LOC100782717, K Homology domain-containing protein, Glycine max [I1MXD1]

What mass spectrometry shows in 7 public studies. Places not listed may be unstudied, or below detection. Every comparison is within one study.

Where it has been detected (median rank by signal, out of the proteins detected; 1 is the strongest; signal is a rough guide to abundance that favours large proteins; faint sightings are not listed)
  radicle — #570 of 3100 (1 study)
  root — #840 of 5500 (1 study)
  alternative protein food — #1100 of 4300 (1 study)
  seed — #1100 of 3500 (1 study)
  leaf — #1100 of 1900 (3 studies, 300 to 1400)